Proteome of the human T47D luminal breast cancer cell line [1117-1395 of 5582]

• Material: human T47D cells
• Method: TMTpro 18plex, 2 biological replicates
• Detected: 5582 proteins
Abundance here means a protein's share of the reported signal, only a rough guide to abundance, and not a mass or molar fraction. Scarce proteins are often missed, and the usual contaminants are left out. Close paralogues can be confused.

rank	gene	accession	description	amount (ppm)
1117	VBP1	P61758	Prefoldin subunit 3	250
1118	ATP6V0A1	Q93050	V-type proton ATPase 116 kDa subunit a 1	250
1119	SLIRP	Q9GZT3	SRA stem-loop-interacting RNA-binding protein, mitochondrial	240
1120	FLOT2	Q14254	Flotillin-2	240
1121	TBL1XR1	Q9BZK7	F-box-like/WD repeat-containing protein TBL1XR1	240
1122	FDXR	P22570	NADPH:adrenodoxin oxidoreductase, mitochondrial	240
1123	WDHD1	O75717	WD repeat and HMG-box DNA-binding protein 1	240
1124	GPS1	Q13098	COP9 signalosome complex subunit 1	240
1125	EIF2AK2	P19525	Interferon-induced, double-stranded RNA-activated protein kinase	240
1126	SPAG9	O60271	C-Jun-amino-terminal kinase-interacting protein 4	240
1127	RMDN1	Q96DB5	Regulator of microtubule dynamics protein 1	240
1128	NELFCD	Q8IXH7	Negative elongation factor C/D	240
1129	H1-10	Q92522	Histone H1.10	240
1130	ACTR10	Q9NZ32	Actin-related protein 10	240
1131	CPSF6	Q16630	Cleavage and polyadenylation specificity factor subunit 6	240
1132	ATP6V0D1	P61421	V-type proton ATPase subunit d 1	240
1133	CARS1	P49589	Cysteine--tRNA ligase, cytoplasmic	240
1134	HSD17B8	Q92506	(3R)-3-hydroxyacyl-CoA dehydrogenase	240
1135	VPS29	Q9UBQ0	Vacuolar protein sorting-associated protein 29	240
1136	NIBAN2	Q96TA1	Protein Niban 2	240
1137	ACTR2	P61160	Actin-related protein 2	240
1138	SBDS	Q9Y3A5	Ribosome maturation protein SBDS	240
1139	COG1	Q8WTW3	Conserved oligomeric Golgi complex subunit 1	240
1140	SART1	O43290	U4/U6.U5 tri-snRNP-associated protein 1	240
1141	AIMP2	Q13155	Aminoacyl tRNA synthase complex-interacting multifunctional protein 2	240
1142	ELAC2	Q9BQ52	Zinc phosphodiesterase ELAC protein 2	240
1143	RPAP3	Q9H6T3	RNA polymerase II-associated protein 3	240
1144	MPP7	Q5T2T1	MAGUK p55 subfamily member 7	240
1145	ABAT	P80404	4-aminobutyrate aminotransferase, mitochondrial	240
1146	NAA50	Q9GZZ1	N-alpha-acetyltransferase 50	240
1147	LARP4	Q71RC2	La-related protein 4	240
1148	GNPDA1	P46926	Glucosamine-6-phosphate deaminase 1	240
1149	TP53	P04637	Cellular tumor antigen p53	240
1150	RPL19	P84098	Large ribosomal subunit protein eL19	240
1151	MTPN	P58546	Myotrophin	240
1152	FAHD2A	Q96GK7	Oxaloacetate tautomerase FAHD2A, mitochondrial	240
1153	SERPINB6	P35237	Serpin B6	240
1154	ATRX	P46100	Transcriptional regulator ATRX	240
1155	PSME4	Q14997	Proteasome activator complex subunit 4	240
1156	SUPT6H	Q7KZ85	Transcription elongation factor SPT6	240
1157	MYO9B	Q13459	Unconventional myosin-IXb	240
1158	MT-CO2	P00403	Cytochrome c oxidase subunit 2	240
1159	PI4KA	P42356	Phosphatidylinositol 4-kinase alpha	240
1160	SUB1	P53999	Activated RNA polymerase II transcriptional coactivator p15	240
1161	SERBP1	Q8NC51	SERPINE1 mRNA-binding protein 1	240
1162	GALNT2	Q10471	Polypeptide N-acetylgalactosaminyltransferase 2	240
1163	POGLUT3	Q7Z4H8	Protein O-glucosyltransferase 3	240
1164	NAGLU	P54802	Alpha-N-acetylglucosaminidase	240
1165	COX5B	P10606	Cytochrome c oxidase subunit 5B, mitochondrial	240
1166	KIF11	P52732	Kinesin-like protein KIF11	240
1167	ARFGEF3	Q5TH69	Brefeldin A-inhibited guanine nucleotide-exchange protein 3	240
1168	UGP2	Q16851	UTP--glucose-1-phosphate uridylyltransferase	240
1169	SLFN5	Q08AF3	Schlafen family member 5	240
1170	ATP5PD	O75947	ATP synthase peripheral stalk subunit d, mitochondrial	240
1171	ANK3	Q12955	Ankyrin-3	230
1172	HELLS	Q9NRZ9	Lymphoid-specific helicase	230
1173	ESF1	Q9H501	ESF1 homolog	230
1174	REEP6	Q96HR9	Receptor expression-enhancing protein 6	230
1175	PPAN	Q9NQ55	Suppressor of SWI4 1 homolog	230
1176	RPL32	P62910	Large ribosomal subunit protein eL32	230
1177	BPNT2	Q9NX62	Golgi-resident adenosine 3',5'-bisphosphate 3'-phosphatase	230
1178	SORL1	Q92673	Sortilin-related receptor	230
1179	CAMSAP3	Q9P1Y5	Calmodulin-regulated spectrin-associated protein 3	230
1180	POLR3E	Q9NVU0	DNA-directed RNA polymerase III subunit RPC5	230
1181	MOGS	Q13724	Mannosyl-oligosaccharide glucosidase	230
1182	UPF2	Q9HAU5	Regulator of nonsense transcripts 2	230
1183	ACTR1A	P61163	Alpha-centractin	230
1184	XAB2	Q9HCS7	Pre-mRNA-splicing factor SYF1	230
1185	ACADM	P11310	Medium-chain specific acyl-CoA dehydrogenase, mitochondrial	230
1186	MDC1	Q14676	Mediator of DNA damage checkpoint protein 1	230
1187	WNK1	Q9H4A3	Serine/threonine-protein kinase WNK1	230
1188	TMX3	Q96JJ7	Protein disulfide-isomerase TMX3	230
1189	RDX	P35241	Radixin	230
1190	GFUS	Q13630	GDP-L-fucose synthase	230
1191	TNPO2	O14787	Transportin-2	230
1192	GNS	P15586	N-acetylglucosamine-6-sulfatase	230
1193	NOC4L	Q9BVI4	Nucleolar complex protein 4 homolog	230
1194	PHF3	Q92576	PHD finger protein 3	230
1195	DNAJB1	P25685	DnaJ homolog subfamily B member 1	230
1196	EFL1	Q7Z2Z2	Elongation factor-like GTPase 1	230
1197	PRPF4	O43172	U4/U6 small nuclear ribonucleoprotein Prp4	230
1198	SLC25A24	Q6NUK1	Mitochondrial adenyl nucleotide antiporter SLC25A24	230
1199	MAT2A	P31153	S-adenosylmethionine synthase isoform type-2	230
1200	CYCS	P99999	Cytochrome c	230
1201	F11R	Q9Y624	Junctional adhesion molecule A	230
1202	PRPS2	P11908	Ribose-phosphate pyrophosphokinase 2	230
1203	PTPN1	P18031	Tyrosine-protein phosphatase non-receptor type 1	230
1204	RALGAPA1	Q6GYQ0	Ral GTPase-activating protein subunit alpha-1	230
1205	PELP1	Q8IZL8	Proline-, glutamic acid- and leucine-rich protein 1	230
1206	PFDN2	Q9UHV9	Prefoldin subunit 2	230
1207	METTL13	Q8N6R0	eEF1A lysine and N-terminal methyltransferase	230
1208	RASA1	P20936	Ras GTPase-activating protein 1	230
1209	TMED3	Q9Y3Q3	Transmembrane emp24 domain-containing protein 3	230
1210	DDX39A	O00148	ATP-dependent RNA helicase DDX39A	230
1211	MVK	Q03426	Mevalonate kinase	230
1212	PAFAH1B3	Q15102	Platelet-activating factor acetylhydrolase IB subunit alpha1	230
1213	ARHGEF1	Q92888	Rho guanine nucleotide exchange factor 1	230
1214	NLN	Q9BYT8	Neurolysin, mitochondrial	230
1215	EPHX1	P07099	Epoxide hydrolase 1	230
1216	MRPS22	P82650	Small ribosomal subunit protein mS22	230
1217	FUBP1	Q96AE4	Far upstream element-binding protein 1	230
1218	MYO5C	Q9NQX4	Unconventional myosin-Vc	230
1219	CUL2	Q13617	Cullin-2	230
1220	CIT	O14578	Citron Rho-interacting kinase	230
1221	MVP	Q14764	Major vault protein	230
1222	RTF1	Q92541	RNA polymerase-associated protein RTF1 homolog	230
1223	PSMB5	P28074	Proteasome subunit beta type-5	230
1224	NUP153	P49790	Nuclear pore complex protein Nup153	230
1225	SCRIB	Q14160	Protein scribble homolog	230
1226	PWP2	Q15269	Periodic tryptophan protein 2 homolog	230
1227	EPS8L2	Q9H6S3	Epidermal growth factor receptor kinase substrate 8-like protein 2	230
1228	PSMB1	P20618	Proteasome subunit beta type-1	230
1229	SEPTIN7	Q16181	Septin-7	230
1230	NOL11	Q9H8H0	Nucleolar protein 11	230
1231	RPL21	P46778	Large ribosomal subunit protein eL21	220
1232	PSAT1	Q9Y617	Phosphoserine aminotransferase	220
1233	NUFIP2	Q7Z417	FMR1-interacting protein NUFIP2	220
1234	GYG1	P46976	Glycogenin-1	220
1235	INTS13	Q9NVM9	Integrator complex subunit 13	220
1236	RANBP1	P43487	Ran-specific GTPase-activating protein	220
1237	SKIC8	Q9GZS3	Superkiller complex protein 8	220
1238	HK2	P52789	Hexokinase-2	220
1239	CHMP4B	Q9H444	Charged multivesicular body protein 4b	220
1240	NOP2	P46087	28S rRNA (cytosine(4447)-C(5))-methyltransferase	220
1241	CDK2	P24941	Cyclin-dependent kinase 2	220
1242	CLIP1	P30622	CAP-Gly domain-containing linker protein 1	220
1243	ITGB4	P16144	Integrin beta-4	220
1244	CPNE1	Q99829	Copine-1	220
1245	ANXA11	P50995	Annexin A11	220
1246	SAFB	Q15424	Scaffold attachment factor B1	220
1247	TCEA1	P23193	Transcription elongation factor A protein 1	220
1248	PSMD10	O75832	26S proteasome non-ATPase regulatory subunit 10	220
1249	MVD	P53602	Diphosphomevalonate decarboxylase	220
1250	TELO2	Q9Y4R8	Telomere length regulation protein TEL2 homolog	220
1251	CPSF7	Q8N684	Cleavage and polyadenylation specificity factor subunit 7	220
1252	UQCRB	P14927	Cytochrome b-c1 complex subunit 7	220
1253	RPL14	P50914	Large ribosomal subunit protein eL14	220
1254	SDSL	Q96GA7	Serine dehydratase-like	220
1255	CGN	Q9P2M7	Cingulin	220
1256	DDX42	Q86XP3	ATP-dependent RNA helicase DDX42	220
1257	VPS51	Q9UID3	Vacuolar protein sorting-associated protein 51 homolog	220
1258	SRP9	P49458	Signal recognition particle 9 kDa protein	220
1259	C1QBP	Q07021	Complement component 1 Q subcomponent-binding protein, mitochondrial	220
1260	EIF3H	O15372	Eukaryotic translation initiation factor 3 subunit H	220
1261	COG4	Q9H9E3	Conserved oligomeric Golgi complex subunit 4	220
1262	GLG1	Q92896	Golgi apparatus protein 1	220
1263	POLD3	Q15054	DNA polymerase delta subunit 3	220
1264	SNRPG	P62308	Small nuclear ribonucleoprotein G	220
1265	PSME2	Q9UL46	Proteasome activator complex subunit 2	220
1266	MORC2	Q9Y6X9	ATPase MORC2	220
1267	NUP188	Q5SRE5	Nucleoporin NUP188	220
1268	ATP6V1H	Q9UI12	V-type proton ATPase subunit H	220
1269	SNX2	O60749	Sorting nexin-2	220
1270	MTDH	Q86UE4	Protein LYRIC	220
1271	CLIC3	O95833	Chloride intracellular channel protein 3	220
1272	NUP88	Q99567	Nuclear pore complex protein Nup88	220
1273	MACROH2A2	Q9P0M6	Core histone macro-H2A.2	220
1274	TSFM	P43897	Elongation factor Ts, mitochondrial	220
1275	FHOD1	Q9Y613	FH1/FH2 domain-containing protein 1	220
1276	PSMB3	P49720	Proteasome subunit beta type-3	220
1277	TPT1	P13693	Translationally-controlled tumor protein	220
1278	TRAPPC11	Q7Z392	Trafficking protein particle complex subunit 11	220
1279	DRG2	P55039	Developmentally-regulated GTP-binding protein 2	220
1280	HBS1L	Q9Y450	HBS1-like protein	220
1281	EEF1B2	P24534	Elongation factor 1-beta	220
1282	TSNAX	Q99598	Translin-associated protein X	220
1283	PTPN11	Q06124	Tyrosine-protein phosphatase non-receptor type 11	220
1284	ANKRD17	O75179	Ankyrin repeat domain-containing protein 17	220
1285	STXBP3	O00186	Syntaxin-binding protein 3	220
1286	RP2	O75695	Protein XRP2	220
1287	SUGP2	Q8IX01	SURP and G-patch domain-containing protein 2	220
1288	TMED4	Q7Z7H5	Transmembrane emp24 domain-containing protein 4	220
1289	GUSB	P08236	Beta-glucuronidase	220
1290	PHB1	P35232	Prohibitin 1	220
1291	PPM1G	O15355	Protein phosphatase 1G	220
1292	DFFA	O00273	DNA fragmentation factor subunit alpha	220
1293	AACS	Q86V21	Acetoacetyl-CoA synthetase	220
1294	NVL	O15381	Nuclear valosin-containing protein-like	220
1295	TBC1D5	Q92609	TBC1 domain family member 5	220
1296	TFB2M	Q9H5Q4	Dimethyladenosine transferase 2, mitochondrial	210
1297	NIPBL	Q6KC79	Nipped-B-like protein	210
1298	PTPN23	Q9H3S7	Tyrosine-protein phosphatase non-receptor type 23	210
1299	ABCC1	P33527	Multidrug resistance-associated protein 1	210
1300	CRIP1	P50238	Cysteine-rich protein 1	210
1301	PYGL	P06737	Glycogen phosphorylase, liver form	210
1302	NHLRC2	Q8NBF2	NHL repeat-containing protein 2	210
1303	CMAS	Q8NFW8	N-acylneuraminate cytidylyltransferase	210
1304	SEC61A1	P61619	Protein transport protein Sec61 subunit alpha isoform 1	210
1305	RCOR1	Q9UKL0	REST corepressor 1	210
1306	GLUD1	P00367	Glutamate dehydrogenase 1, mitochondrial	210
1307	NDUFV2	P19404	NADH dehydrogenase [ubiquinone] flavoprotein 2, mitochondrial	210
1308	DTYMK	P23919	Thymidylate kinase	210
1309	EIF3I	Q13347	Eukaryotic translation initiation factor 3 subunit I	210
1310	RRM2	P31350	Ribonucleoside-diphosphate reductase subunit M2	210
1311	TOMM22	Q9NS69	Mitochondrial import receptor subunit TOM22 homolog	210
1312	STT3B	Q8TCJ2	Dolichyl-diphosphooligosaccharide--protein glycosyltransferase subunit STT3B	210
1313	PGRMC1	O00264	Membrane-associated progesterone receptor component 1	210
1314	SEC23IP	Q9Y6Y8	SEC23-interacting protein	210
1315	ERP44	Q9BS26	Endoplasmic reticulum resident protein 44	210
1316	RPS24	P62847	Small ribosomal subunit protein eS24	210
1317	PPIP5K2	O43314	Inositol hexakisphosphate and diphosphoinositol-pentakisphosphate kinase 2	210
1318	GNPNAT1	Q96EK6	Glucosamine 6-phosphate N-acetyltransferase	210
1319	GDI1	P31150	Rab GDP dissociation inhibitor alpha	210
1320	EEF1E1	O43324	Eukaryotic translation elongation factor 1 epsilon-1	210
1321	TUBGCP2	Q9BSJ2	Gamma-tubulin complex component 2	210
1322	PPCS	Q9HAB8	Phosphopantothenate--cysteine ligase	210
1323	PSMD9	O00233	26S proteasome non-ATPase regulatory subunit 9	210
1324	FASTKD5	Q7L8L6	FAST kinase domain-containing protein 5, mitochondrial	210
1325	ATXN10	Q9UBB4	Ataxin-10	210
1326	AK2	P54819	Adenylate kinase 2, mitochondrial	210
1327	DCPS	Q96C86	m7GpppX diphosphatase	210
1328	RBM19	Q9Y4C8	Probable RNA-binding protein 19	210
1329	YWHAB	P31946	14-3-3 protein beta/alpha	210
1330	DNAAF5	Q86Y56	Dynein axonemal assembly factor 5	210
1331	UBFD1	O14562	Ubiquitin domain-containing protein UBFD1	210
1332	WWC3	Q9ULE0	Protein WWC3	210
1333	MED1	Q15648	Mediator of RNA polymerase II transcription subunit 1	210
1334	HTATSF1	O43719	17S U2 SnRNP complex component HTATSF1	210
1335	NDUFA9	Q16795	NADH dehydrogenase [ubiquinone] 1 alpha subcomplex subunit 9, mitochondrial	210
1336	PAK1IP1	Q9NWT1	p21-activated protein kinase-interacting protein 1	210
1337	NIBAN1	Q9BZQ8	Protein Niban 1	210
1338	METAP2	P50579	Methionine aminopeptidase 2	210
1339	RAB18	Q9NP72	Ras-related protein Rab-18	210
1340	SSBP1	Q04837	Single-stranded DNA-binding protein, mitochondrial	210
1341	RAP1GDS1	P52306	Rap1 GTPase-GDP dissociation stimulator 1	210
1342	MSTO1	Q9BUK6	Protein misato homolog 1	210
1343	RUFY2	Q8WXA3	RUN and FYVE domain-containing protein 2	210
1344	KDM3B	Q7LBC6	Lysine-specific demethylase 3B	210
1345	NOP14	P78316	Nucleolar protein 14	210
1346	MYG1	Q9HB07	MYG1 exonuclease	210
1347	FAM50A	Q14320	Protein FAM50A	210
1348	COG3	Q96JB2	Conserved oligomeric Golgi complex subunit 3	210
1349	MRM1	Q6IN84	rRNA methyltransferase 1, mitochondrial	210
1350	IDH1	O75874	Isocitrate dehydrogenase [NADP] cytoplasmic	210
1351	BROX	Q5VW32	BRO1 domain-containing protein BROX	210
1352	GNL2	Q13823	Nucleolar GTP-binding protein 2	210
1353	STUB1	Q9UNE7	E3 ubiquitin-protein ligase CHIP	210
1354	RPL7L1	Q6DKI1	Ribosomal protein uL30-like	210
1355	NCAPD3	P42695	Condensin-2 complex subunit D3	210
1356	MMAB	Q96EY8	Corrinoid adenosyltransferase MMAB	210
1357	CA12	O43570	Carbonic anhydrase 12	210
1358	TRAPPC9	Q96Q05	Trafficking protein particle complex subunit 9	210
1359	PRKAR1A	P10644	cAMP-dependent protein kinase type I-alpha regulatory subunit	210
1360	RBM14	Q96PK6	RNA-binding protein 14	210
1361	RAB11FIP1	Q6WKZ4	Rab11 family-interacting protein 1	210
1362	RPL30	P62888	Large ribosomal subunit protein eL30	210
1363	MAVS	Q7Z434	Mitochondrial antiviral-signaling protein	210
1364	PUM3	Q15397	Pumilio homolog 3	210
1365	HMGB3	O15347	High mobility group protein B3	210
1366	COIL	P38432	Coilin	210
1367	DNPEP	Q9ULA0	Aspartyl aminopeptidase	210
1368	NIPSNAP1	Q9BPW8	Protein NipSnap homolog 1	210
1369	ECI2	O75521	Enoyl-CoA delta isomerase 2	210
1370	CYFIP1	Q7L576	Cytoplasmic FMR1-interacting protein 1	210
1371	TEX10	Q9NXF1	Testis-expressed protein 10	200
1372	PGM2	Q96G03	Phosphopentomutase	200
1373	ARF4	P18085	ADP-ribosylation factor 4	200
1374	RAB3GAP1	Q15042	Rab3 GTPase-activating protein catalytic subunit	200
1375	ATP6AP1	Q15904	V-type proton ATPase subunit S1	200
1376	ELAPOR1	Q6UXG2	Endosome/lysosome-associated apoptosis and autophagy regulator 1	200
1377	SLC1A5	Q15758	Neutral amino acid transporter B(0)	200
1378	CNN2	Q99439	Calponin-2	200
1379	SNX5	Q9Y5X3	Sorting nexin-5	200
1380	NUDCD3	Q8IVD9	NudC domain-containing protein 3	200
1381	VPS13D	Q5THJ4	Intermembrane lipid transfer protein VPS13D	200
1382	PDCD6	O75340	Programmed cell death protein 6	200
1383	PPP1R12A	O14974	Protein phosphatase 1 regulatory subunit 12A	200
1384	SAMHD1	Q9Y3Z3	Deoxynucleoside triphosphate triphosphohydrolase SAMHD1	200
1385	TM9SF2	Q99805	Transmembrane 9 superfamily member 2	200
1386	SAE1	Q9UBE0	SUMO-activating enzyme subunit 1	200
1387	PRPF40A	O75400	Pre-mRNA-processing factor 40 homolog A	200
1388	SYAP1	Q96A49	Synapse-associated protein 1	200
1389	ARF3	P61204	ADP-ribosylation factor 3	200
1390	PEX1	O43933	Peroxisomal ATPase PEX1	200
1391	HMGCS1	Q01581	Hydroxymethylglutaryl-CoA synthase, cytoplasmic	200
1392	IPO8	O15397	Importin-8	200
1393	TBC1D9B	Q66K14	TBC1 domain family member 9B	200
1394	COG2	Q14746	Conserved oligomeric Golgi complex subunit 2	200
1395	MAPRE1	Q15691	Microtubule-associated protein RP/EB family member 1	200